Cytochrome c oxidase subunit 1 (Mt-co1), Rattus norvegicus [P05503]

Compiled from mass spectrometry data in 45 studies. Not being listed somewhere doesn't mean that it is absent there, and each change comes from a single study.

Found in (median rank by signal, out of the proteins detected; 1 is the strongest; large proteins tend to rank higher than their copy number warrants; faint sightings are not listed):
cultured neuronal cells; no. 430 of 6300 (1 study)
heart left ventricle; no. 390 of 3100 (4 studies, 310 to 930)
primary hepatocytes; no. 520 of 2200 (1 study)
spinal cord; no. 940 of 5500 (4 studies, 650 to 1600)
heart; no. 700 of 3100 (10 studies, middle half 380 to 1400)
neocortex; no. 750 of 3300 (1 study)
INS-1E cells; no. 1600 of 10000 (1 study)
atrial cardiomyocytes; no. 1000 of 4400 (1 study)
left ventricle; no. 1300 of 5400 (1 study)
heart ventricle; no. 810 of 2100 (1 study)
skeletal muscle; no. 1100 of 3400 (1 study)
submandibular gland; no. 1500 of 4700 (1 study)
medial amygdala; no. 1600 of 4500 (1 study)
thymus; no. 1400 of 3800 (1 study)
hippocampus; no. 1800 of 5600 (5 studies, 530 to 5400)
bone marrow mesenchymal stromal cells; no. 2400 of 7300 (1 study)
kidney; no. 2300 of 6500 (2 studies, 1300 to 3400)
cochlea; no. 1400 of 2000 (1 study)
cardiomyocyte-neuron co-culture; no. 1500 of 2500 (1 study)
liver; no. 2000 of 3900 (4 studies, 830 to 4200)
right ventricle; no. 2400 of 5300 (1 study)
INS-1 cells; no. 2400 of 4600 (1 study)
left atrium; no. 2700 of 5600 (1 study)
right atrium; no. 2800 of 5700 (1 study)
kidney tubules; no. 3200 of 5900 (1 study)
frontal cortex; no. 3500 of 6700 (1 study)

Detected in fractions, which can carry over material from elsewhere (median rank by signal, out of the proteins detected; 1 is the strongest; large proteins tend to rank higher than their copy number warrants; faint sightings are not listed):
INS-1E cells, nucleus; no. 240 of 9300 (1 study)
spermatids, manchette; no. 430 of 1700 (1 study)
INS-1E cells, membranes; no. 1100 of 9300 (1 study)
liver, microsomes; no. 1200 of 5400 (1 study)

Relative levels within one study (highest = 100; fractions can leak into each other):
left ventricle 100, left atrium 30, right ventricle 30, right atrium 21
skeletal muscle 100, kidney 20, testis 11
fractions of INS-1E cells: nucleus 100, membranes 9, whole 7

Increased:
cryoapplication spinal cord injury site vs intact (15 h) [spinal cord of adult Sprague-Dawley rats]: 2.2× (n=2)

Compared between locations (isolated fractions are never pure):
nucleus vs total lysate [Rattus norvegicus INS-1E cells]: 14× higher (n=3)
left atrium vs left ventricle [heart tissue of rats]: 3.1× lower (n=3)
leg muscle vs kidney [Rattus norvegicus]: 5.5× higher (n=4)